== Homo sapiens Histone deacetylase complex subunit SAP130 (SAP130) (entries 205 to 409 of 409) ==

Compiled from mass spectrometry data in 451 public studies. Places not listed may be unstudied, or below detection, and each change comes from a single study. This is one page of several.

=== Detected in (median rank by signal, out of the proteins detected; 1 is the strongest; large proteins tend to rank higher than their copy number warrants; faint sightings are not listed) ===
- GP2d cells  #3800 of 6200 (1 study)
- enteroids  #3800 of 6300 (1 study)
- LM2 cells  #4100 of 7400 (1 study)
- gastric cancer cell lines  #4200 of 7500 (1 study)
- OPM-2 cells  #4400 of 8100 (1 study)
- MV4-11 cells  #4100 of 7000 (4 studies, 3100 to 4100)
- LP-1 cells  #4400 of 8100 (1 study)
- K562 cells  #4200 of 7700 (9 studies, middle half 3600 to 4500)
- lung  #4800 of 9800 (2 studies, 4300 to 5400)
- SNU-C5 cells (Homo sapiens with Escherichia coli)  #4700 of 9100 (1 study)
- HMy2.C1R cells  #4300 of 7700 (1 study)
- low-grade serous ovarian carcinoma cell lines  #3600 of 5500 (1 study)
- Caco-2 cells (Homo sapiens with Severe acute respiratory syndrome coronavirus 2)  #4200 of 7400 (1 study)
- HPAF-II cells  #3400 of 4900 (1 study)
- DAOY cells  #4100 of 7000 (1 study)
- MIA PaCa-2 cells  #4100 of 6800 (5 studies, 3400 to 4400)
- N/TERT-1 keratinocytes  #4100 of 6900 (1 study)
- pancreas  #3900 of 6200 (1 study)
- HFFF-TERT fibroblasts (Homo sapiens with Human betaherpesvirus 5)  #4100 of 7000 (2 studies, 4100 to 4200)
- SW620 cells  #4100 of 6800 (3 studies, 3900 to 4300)
- leukemic stem/progenitor cells  #4400 of 7800 (1 study)
- TEX cells  #4100 of 6800 (1 study)
- SK-MEL-147 cells  #4400 of 8000 (1 study)
- SW1990 cells  #4200 of 7000 (1 study)
- SNU-C5 cells  #4400 of 8000 (1 study)
- A549 cells (Homo sapiens with Influenza B virus)  #3600 of 5300 (1 study)
- pancreatic neuroendocrine neoplasm  #4200 of 7000 (1 study)
- A-498 cells  #4300 of 7400 (1 study)
- Huh7 cells (Homo sapiens with Severe acute respiratory syndrome coronavirus 2)  #4300 of 7600 (1 study)
- ARPE-19 cells  #4500 of 8300 (1 study)
- 293T cells (Homo sapiens with Severe acute respiratory syndrome coronavirus 2)  #4300 of 7600 (1 study)
- NCI-H1975 cells  #4400 of 7900 (1 study)
- Flp-In 293 cells  #4400 of 7700 (1 study)
- fibroblasts  #4300 of 7300 (3 studies, 3100 to 4400)
- T-REx-293 cells  #4700 of 8900 (1 study)
- PANC-1 cells  #4400 of 7800 (3 studies, 3600 to 5400)
- cultured cancer cells  #4600 of 8300 (1 study)
- COR-L24 cells  #4600 of 8500 (1 study)
- 293T cells  #4400 of 7600 (1 study)
- peripheral blood leukemia cells  #3800 of 5600 (3 studies, 3700 to 3900)
- bone marrow mesenchymal stem cells  #4200 of 7100 (1 study)
- SD-1 cells  #3800 of 5700 (1 study)
- MelJuSo cells  #4100 of 6700 (1 study)
- jejunal enteroids  #4100 of 6700 (1 study)
- ovarian clear cell carcinoma cells  #3900 of 6100 (1 study)
- A549 cells (Homo sapiens with Simian adenovirus Y25 with Severe acute respiratory syndrome coronavirus 2)  #4100 of 6400 (1 study)
- glioblastoma cells  #4300 of 7200 (1 study)
- KM12SM cells  #4200 of 6700 (1 study)
- SEM cells  #4600 of 8100 (1 study)
- osteoblasts  #4300 of 7100 (1 study)
- articular chondrocytes  #4400 of 7200 (1 study)
- colorectal tumor  #5200 of 10000 (1 study)
- MEG-01 cells  #4400 of 7300 (2 studies, 4000 to 4800)
- T47D cells  #4300 of 6900 (1 study)
- MCF10A cells  #4500 of 7300 (4 studies, 3100 to 4600)
- BLM cells  #4600 of 7700 (1 study)
- HL-60 cells  #4000 of 5700 (3 studies, 2900 to 4000)
- KBM-7 cells  #4600 of 7500 (1 study)
- KM12C cells  #4300 of 6800 (1 study)
- BE(2)-C cells  #4600 of 7400 (1 study)
- NCI-H2030 cells  #4200 of 6200 (1 study)
- OV81.2 cells  #4600 of 7200 (1 study)
- fibroblasts (Homo sapiens with Murine respirovirus)  #4600 of 7300 (1 study)
- A549-ACE2 cells (Homo sapiens with Severe acute respiratory syndrome coronavirus 2)  #4300 of 6300 (1 study)
- HUVEC  #5100 of 8900 (2 studies, 4600 to 5700)
- transplanted colon organoids  #4500 of 6700 (1 study)
- Ewing sarcoma cells  #4700 of 7300 (1 study)
- A549-ACE2 cells  #4400 of 6300 (1 study)
- HEK293 Flp-In cells  #5000 of 8400 (1 study)
- iPSC-derived microglia  #4500 of 6500 (1 study)
- QBI-293 cells  #4600 of 7000 (1 study)
- pericytes (Homo sapiens with Severe acute respiratory syndrome coronavirus 2)  #4500 of 6500 (1 study)
- pancreatic islets  #4700 of 6900 (1 study)
- pericytes (Homo sapiens with Human immunodeficiency virus 1 with Severe acute respiratory syndrome coronavirus 2)  #4500 of 6500 (1 study)
- adrenal gland  #4700 of 6900 (2 studies, 4200 to 5200)
- head and neck squamous cell carcinoma tumor  #5400 of 9200 (1 study)
- fibroblasts (Homo sapiens with human cytomegalovirus)  #4600 of 6600 (1 study)
- WM239A cells  #4800 of 7200 (1 study)
- THP-1 macrophages (Homo sapiens with Vaccinia virus)  #4900 of 7200 (1 study)
- melanoma  #4900 of 7400 (2 studies, 4700 to 5200)
- kidney tubular epithelial cells  #5600 of 9200 (1 study)
- PSN1 cells  #5500 of 8900 (1 study)
- LS1034 cells  #5300 of 7900 (1 study)
- SW1463 cells  #5900 of 8600 (1 study)
- brain endothelial cells  #5800 of 8500 (1 study)
- aortic endothelial cells  #5900 of 8600 (1 study)

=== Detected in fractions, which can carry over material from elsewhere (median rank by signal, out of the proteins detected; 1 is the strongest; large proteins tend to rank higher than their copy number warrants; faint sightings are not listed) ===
- HEK293 cells, chromatin  #1000 of 4500 (1 study)
- foreskin fibroblasts, nucleus  #1100 of 4500 (1 study)
- engineered vascular tissue, ECM-enriched extract (guanidine)  #2100 of 7800 (1 study)

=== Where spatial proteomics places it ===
- nucleus  U2OS cells, NCI-H1568 cells, NCI-H727 cells, HEK293 cells, SGBS preadipocytes, iNeurons
- high-density nucleosol, including ribosome  HCC827 cells, MCF7 cells, U251 cells

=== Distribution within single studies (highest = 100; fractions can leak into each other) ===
- embryoid bodies 100, induced pluripotent stem cells 79, foreskin fibroblasts 40
- RS4;11 cells 100, OCI-AML3 cells 90, HEL92.1.7 cells 90, U-937 cells 85, down to HL-60 cells 39
- RPMI-7951 cells 100, A375 cells 90, G-361 cells 59, SH-4 cells 54, down to SK-MEL-3 cells 48
- AsPC-1 cells 100, HPAC cells 67, Panc 10.05 cells 64, PANC-1 cells 62, down to MIA PaCa-2 cells 14

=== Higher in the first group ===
- human A1847 ovarian cancer cells; thalidomide-degrader-resistant vs parental: quantified only in Thal-resistant (n=4)
- primary human brain astrocytes cultured from healthy cortical tissue; SARS-CoV-2 infection vs mock: 1.7× (n=3)
- primary human brain astrocytes cultured from healthy cortical tissue; HIV-1 and SARS-CoV-2 co-infection vs mock: 1.9× (n=3)
- hepatic progenitor cells (day 9 of differentiation) derived from human embryonic stem cells; HNF4A DNA-binding domain deletion vs wild type, at day 9: 1.6× (n=4)
- human HFF-1 foreskin fibroblasts; HCMV infection (72 h) vs mock, in wild-type cells: 1.7× (n=4)
- H9 human embryonic stem cells differentiating into induced neurons by NGN2 induction; day 8 vs day 0 of neuronal differentiation: 1.4× (n=2)
- H9 human embryonic stem cells differentiating into induced neurons by NGN2 induction; day 10 vs day 0 of neuronal differentiation: 1.4× (n=2)
- H9 human embryonic stem cells differentiating into induced neurons by NGN2 induction; day 12 vs day 0 of neuronal differentiation: 1.3× (n=2)
- human induced pluripotent stem cells 201B7 vs human dermal fibroblasts HDF1388 in culture; iPSC 201B7 vs parental dermal fibroblasts: 4.5× (n=3)
- human NGN3-inducible iPSC-derived neurons (NGN3m line) differentiated in culture; day 5 vs day 0 of doxycycline-induced NGN3 differentiation: 1.5× (n=3)
- human Jurkat T cells; activation for 6 h vs unstimulated: 1.6× (n=3)
- human PaTu-8902 pancreatic cancer cells; 5 uM brequinar (7 days) vs DMSO: 1.3× (n=3)
- human SH-SY5Y neuroblastoma cells; retinoic acid then retinoic acid plus TPA in 10% FBS for 6 days vs undifferentiated: 1.5× (n=3)

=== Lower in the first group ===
- human 22Rv1 prostate cancer cells; PeS-9 (4 µM, 48 h) vs DMSO vehicle: 1.9× (n=3)
- human A549 lung adenocarcinoma cells; bleomycin (60 ug/mL, 72 h) vs DMSO control: 1.6× (n=5)
- primary B cells isolated from human peripheral blood and cultured; EBV infection (2 days) vs uninfected: 1.7× (n=3)
- primary B cells isolated from human peripheral blood and cultured; EBV infection (4 days) vs uninfected: 2.1× (n=3)
- primary B cells isolated from human peripheral blood and cultured; EBV infection (7 days) vs uninfected: 2.3× (n=3)
- primary B cells isolated from human peripheral blood and cultured; EBV infection (14 days) vs uninfected: 2.4× (n=3)
- primary B cells isolated from human peripheral blood and cultured; EBV infection (28 days) vs uninfected: 2.5× (n=3)
- 10-week cortical organoids differentiated from human induced pluripotent stem cells vs human induced pluripotent stem cells (UCLiOO017-A-1 line); cortical organoids (IDMA medium) vs undifferentiated iPSCs: 1.7× (n=3)
- 10-week cortical organoids differentiated from human induced pluripotent stem cells vs human induced pluripotent stem cells (UCLiOO017-A-1 line); cortical organoids (BrainPhys medium) vs undifferentiated iPSCs: 3.6× (n=3)
- cultured human cancer cells carrying mutant p53 R273H; p53 and p62 double knockdown vs control shRNA: 1.6× (n=2)
- human HCC827 lung adenocarcinoma cells; gefitinib-resistant HCC827/GR vs parental HCC827: 1.5× (n=3)
- NP-40-insoluble fraction of human IMR90 lung fibroblasts; replicative senescent vs proliferative, both ATP-supplemented: 1.7× (n=4)
- proliferative early-passage human IMR90 lung fibroblasts; Inflachromene (5 days) vs untreated: 2× (n=3)
- induced hepatocytes differentiated from human iPSCs in culture vs human induced pluripotent stem cells; induced hepatocytes vs iPSCs, both control: 2.6× (n=5)
- human hiPSC-derived Ngn2-induced neurons vs human hiPSCs; Ngn2-induced neurons (18 days) vs hiPSCs: 1.9× (n=2)
- human iPSC-derived cells carrying doxycycline-inducible NGN2, cultured feeder-free; day 14 of neuronal induction vs undifferentiated iPSCs: 1.6× (n=3)
- human iPSC-derived endothelial cells vs human induced pluripotent stem cells; iPSC-derived endothelial cells (day 21) vs undifferentiated iPSCs: 4.5× (n=3)
- human KOLF2.1J iPSCs differentiated into neurons in culture; day 7 of neuronal differentiation vs undifferentiated iPSCs: 1.6× (n=5)
- human KOLF2.1J iPSCs differentiated into neurons in culture; day 10 of neuronal differentiation vs undifferentiated iPSCs: 1.8× (n=5)
- human KOLF2.1J iPSCs differentiated into neurons in culture; day 14 of neuronal differentiation vs undifferentiated iPSCs: 2.4× (n=5)
- human KOLF2.1J iPSCs differentiated into neurons in culture; day 21 of neuronal differentiation vs undifferentiated iPSCs: 2.7× (n=5)
- human KOLF2.1J iPSCs differentiated into neurons in culture; day 28 of neuronal differentiation vs undifferentiated iPSCs: 2.6× (n=5)
- human Ff-I01 iPSCs differentiated into hepatocyte-like cells in 2D culture; day 13 of differentiation vs day 0 iPSCs: 1.8× (n=3)
- human Ff-I01 iPSCs differentiated into hepatocyte-like cells in 2D culture; day 17 of differentiation vs day 0 iPSCs: 1.5× (n=2)
- human jejunal enteroids derived from adult stem cells; apical-out suspension culture vs Matrigel culture, both in differentiation medium for 6 days: 1.9× (n=4)
- NP-40-soluble proteins of human K562 cells; heat shock (0 h recovery) vs mock shock: 1.5× (n=3)
- NP-40-soluble proteins of human K562 cells; heat shock (2 h recovery) vs mock shock: 1.4× (n=3)
- human MCF7 breast cancer cells; STARD7 shRNA knockdown vs control shRNA: 1.9× (n=3)
- human MDA-MB-231 breast cancer cells; palbociclib (7 days) vs DMSO, in serum-containing medium: 1.3× (n=2)
- human MDA-MB-231 breast cancer cells; palbociclib (7 days) vs DMSO, serum-free medium for the last 24 h: 1.4× (n=3)
- human OV231 ovarian cancer cells; wheldone (1 µM, 24 h) vs DMSO: 1.9× (n=3)
- pancreatic cells differentiated in vitro from human embryonic stem cell line HUES8; day 59 duct-like organoids vs day 13 pancreatic progenitors: 1.3× (n=3)
- human ReNcell neural stem cells differentiated into neurons; day 8 vs day 0 of neuronal induction, 2D culture: 1.5× (n=2)
- human ReNcell neural stem cells differentiated into neurons; day 18 vs day 0 of neuronal induction, 2D culture: 2.1× (n=2)
- human ReNcell neural stem cells differentiated into neurons; day 18 vs day 0 of neuronal induction, 3D culture: 3× (n=2)
- human SH-SY5Y neuroblastoma cells; differentiation for 10 days vs undifferentiated, wild type: 1.5× (n=3)
- human THP-1 cells; Semliki Forest virus infection vs mock: 1.9× (n=4)
- PMA-differentiated human THP-1 macrophages vs human THP-1 cells; PMA-differentiated M0 macrophages vs undifferentiated THP-1 monocytes: 1.8× (n=3)
- human WI-38 fibroblast cells; aging vs control: 2.2×

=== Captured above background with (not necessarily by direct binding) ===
- BirA fusion streptavidin pull-downs from human CTV-1 cells; PU.1-BirA vs NLS-BirA: 3× (n=3)
- BirA fusion streptavidin pull-downs from human CTV-1 cells; PU.1 ΔQ-BirA vs NLS-BirA: 2.9× (n=3)
- engineered vascular tissues (fibrin-based 3D hydrogels) from primary human aortic smooth muscle cells, deglycosylated; guanidine-extracted ECM-enriched fraction vs tissue lysis buffer soluble fraction: 5× (n=7)
- streptavidin BioID pull-downs from human HEK293 T-REx Flp-In cells; BirA*-CAPAM pull-down vs NLS-BirA*: 3.4× (n=3)
- anti-FLAG pull-downs from human HAP1 cells; HDAC1-FLAG pull-down vs control pull-down: 670× (n=3)
- anti-IGF2BP3 or control IgG immunoprecipitates from human HCT116 cells; anti-IGF2BP3 pull-down vs control IgG, DMSO vehicle: quantified only in IGF2BP3 DMSO (n=3)
- anti-IGF2BP3 or control IgG immunoprecipitates from human HCT116 cells; anti-IGF2BP3 pull-down vs control IgG, tunicamycin: quantified only in IGF2BP3 tunicamycin (n=3)
- anti-IGF2BP3 or control IgG immunoprecipitates from human HCT116 cells; anti-IGF2BP3 pull-down with RNase wash vs control IgG, DMSO vehicle: quantified only in IGF2BP3 DMSO RNase (n=3)
- APEX proximity-labelling streptavidin pull-downs from human HEK293 cells expressing mu-opioid receptor; EYA4-APEX vs cytosolic APEX: 4.7× (n=3)
- GlcNAz click-chemistry pull-downs from human HEK293T cells; GlcNAz labeling vs no GlcNAz: 32× (n=3)
- Halo-tag affinity purifications from transiently transfected human 293T cells; Halo-SAP25 1-200 pull-down vs Halo alone: quantified only in SAP25 1-200 (n=2)
- Halo-tag affinity purifications from transiently transfected human 293T cells; Halo-SAP25 del110-119 pull-down vs Halo alone: quantified only in SAP25 del110-119 (n=3)
- Halo-tag affinity purifications from transiently transfected human 293T cells; Halo-SAP25 del21-40 pull-down vs Halo alone: quantified only in SAP25 del21-40 (n=3)
- streptavidin pull-downs from human HEK293T cells transiently expressing BirA* fusion proteins; HDAC1-BirA* pull-down vs BirA*-NLS: 14× (n=3)
- streptavidin pull-downs from human HEK293T cells transiently expressing BirA* fusion proteins; BirA*-CoREST1 pull-down vs BirA*-NLS: 2.2× (n=3)
- streptavidin pull-downs of biotinylated proteins from human HEK293T cells; C-terminal BirA-PAX3-FOXO1 proximity labelling vs BirA alone: 3.3× (n=4)
- streptavidin pull-downs of biotinylated proteins from human HEK293T cells expressing BioID-Myc constructs; BioID-Myc-EYA4 pull-down vs BioID-Myc alone: 2.6× (n=4)
- streptavidin pull-downs of biotinylated proteins from human HEK293T cells expressing miniTurbo fusions; ZNF746 miniTurbo pull-down (DMSO) vs NLS-miniTurbo control: quantified only in ZNF746 DMSO (n=3)
- anti-HA pull-downs from human HEK293T cells; BAH-domain-deleted BAHCC1-HA pull-down vs empty vector: 2.6× (n=3)
- ChIP pull-downs of crosslinked chromatin from human Jurkat cells; MYB ChIP vs IgG ChIP, both dTAG-treated: 2.2× (n=4)
- streptavidin pull-downs of BioID fusions from human LNCaP cells; FOXA1-BioID vs GFP-BioID: 3× (n=3)
- neutravidin pull-downs of biotinylated proteins from human NB4 cells expressing BirA ligase; C/EBPα p42-BirA vs BirA alone: 7.1× (n=8)
- neutravidin pull-downs of biotinylated proteins from human NB4 cells expressing BirA ligase; C/EBPα p30-BirA vs BirA alone: 4.1× (n=4)
- streptavidin pull-downs of newly synthesized extracellular matrix proteins from human NCI-H358 lung carcinoma cells grown in decellularized rat lung scaffolds; Ac4GalNAz-labelled pull-down vs vehicle (DMSO) pull-down: quantified only in scaffold Ac4GalNAz (n=3)
- streptavidin pull-downs of newly synthesized extracellular matrix proteins from human NCI-H358 lung carcinoma cell tumoroids; Ac4GalNAz-labelled pull-down vs vehicle (DMSO) pull-down: quantified only in tumoroid Ac4GalNAz (n=4)
- streptavidin pull-downs of biotinylated proteins from human RKO cells expressing TurboID-TRIM52 vs streptavidin pull-downs of biotinylated proteins from human RKO cells expressing TurboID-EGFP; TurboID-TRIM52 pull-down vs TurboID-EGFP pull-down, both with epoxomicin: 4.1× (n=3)
- anti-FLAG pull-downs from human SW480 colon cancer cells; Flag-Tet2CD pull-down vs empty vector pull-down: quantified only in SW480 Tet2CD (n=3, technical repeats)
- anti-FLAG pull-downs from human SW620 colon cancer cells; Flag-Tet2CD pull-down vs empty vector pull-down: quantified only in SW620 Tet2CD (n=3, technical repeats)
- immunoprecipitates from human TEX cells; anti-CDK8 pull-down vs control IgG: quantified only in CDK8 DMSO (n=3)
- streptavidin pull-downs from human U2OS cells expressing myc-BirA* constructs; myc-BirA*-TLE1 proximity labelling vs myc-BirA* alone: 6.5× (n=2)
- streptavidin pull-downs from human U2OS cells expressing myc-BirA* constructs; myc-BirA*-TLE3 proximity labelling vs myc-BirA* alone: 6.8× (n=2)
- immunoprecipitates from human U2OS cells; anti-SUMO2/3 IP vs control IgG IP, in wild-type cells: quantified only in WT SUMO2/3 IP (n=3)
- immunoprecipitates from human U2OS cells; anti-SUMO2/3 IP vs control IgG IP, in SENP3 knockout cells: quantified only in KO SUMO2/3 IP (n=3)
- streptavidin pull-downs from human U2OS Flp-In T-REx cells expressing TurboID fusions, induced with tetracycline for 24 h; TurboID-TAp53β pull-down vs TurboID alone: 8.5× (n=3)
- streptavidin pull-downs from human U2OS Flp-In T-REx cells expressing TurboID fusions, induced with tetracycline for 24 h; TurboID-TAp53γ pull-down vs TurboID alone: 4.3× (n=3)
- streptavidin pull-downs from human U2OS Flp-In T-REx cells expressing TurboID fusions, induced with tetracycline for 24 h; TurboID-Δ133p53α pull-down vs TurboID alone: 8.5× (n=3)
- streptavidin pull-downs from human U2OS Flp-In T-REx cells expressing TurboID fusions, induced with tetracycline for 24 h; TurboID-Δ133p53β pull-down vs TurboID alone: 9.5× (n=3)
- streptavidin pull-downs from human U2OS Flp-In T-REx cells expressing TurboID fusions, induced with tetracycline for 24 h; TurboID-Δ40p53α pull-down vs TurboID alone: 7.6× (n=3)
- RIME chromatin pull-downs from human VCaP cells; SUMO2/3 pull-down vs IgG control pull-down, vehicle-treated: quantified only in SUMO DMSO vehicle (n=3)

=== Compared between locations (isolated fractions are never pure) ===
- Homo sapiens CD4+ T cells; nucleus vs cytosol, resting cells: 3.1× higher (n=3)
- Homo sapiens; fibroblasts vs iPSCs: 2× lower (n=3)
- Homo sapiens; foreskin fibroblasts vs HS980 embryonic stem cells: 1.3× lower (n=3)
- Homo sapiens HEK293F cells; nuclear fraction vs cytoplasmic fraction: quantified only in nucleus input (n=4)
- Homo sapiens; HLE cells vs PH5CH hepatocytes: 1.9× lower (n=3)
- Homo sapiens; liver sinusoidal endothelial cells vs hepatocytes: 3.1× higher (n=3)
- human neural stem cells; nucleus vs cytosol: 2.2× higher (n=4)
- Homo sapiens; RKO cells vs iPSCs: 1.3× lower (n=3)

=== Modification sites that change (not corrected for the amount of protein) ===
- S442 phosphorylation (Q9H0E3): human cardiac myocytes (HCM) in culture; 10% serum (10 min) vs untreated: 1.7× higher (n=4)
- S442 phosphorylation (Q9H0E3): human RPE1 epithelial cells; DYRK1B-SFB overexpression (doxycycline, 36 h) vs DYRK1B control line: 2.1× higher (n=2)
- S831 phosphorylation (Q9H0E3): human ML-1 cells; 10% serum (10 min) vs untreated: 1.8× lower (n=4)
- S855 phosphorylation (Q9H0E3): human SW-480 colorectal adenocarcinoma cells; LB-100 (4 µM, 12 h) vs untreated: 1.7× lower (n=4)
- S855 and/or T856 phosphorylation (Q9H0E3): differentiated human SGBS adipocytes at day 12; 2 µM rosiglitazone vs solvent control: quantified only in solvent (n=4)
- S875 phosphorylation (Q9H0E3): human MM.1S multiple myeloma cells; z-VAD-FMK added to carfilzomib vs carfilzomib alone: 1.7× lower (n=3)
- S875 phosphorylation (Q9H0E3): differentiated human SGBS adipocytes at day 12; 2 µM rosiglitazone vs solvent control: 2.9× lower (n=4)
- S875 phosphorylation (Q9H0E3): differentiated human SGBS adipocytes at day 12 vs human SGBS preadipocytes; differentiated adipocytes (solvent) vs preadipocytes: 9.3× higher (n=4)
- T355 phosphorylation (Q9H0E3): human BL-2 Burkitt lymphoma cells; 30 min anti-IgM stimulation vs unstimulated, both with DMSO solvent: 1.8× lower (n=2)
- T355 phosphorylation (Q9H0E3): human HCT116 cells; Salmonella infection (2 h) vs uninfected: 4.3× lower (n=3)
- T441 phosphorylation (Q9H0E3): human OVCAR5 ovarian cancer cells; cisplatin for 24 h vs untreated, V5-CT45 cells: 2× lower (n=4)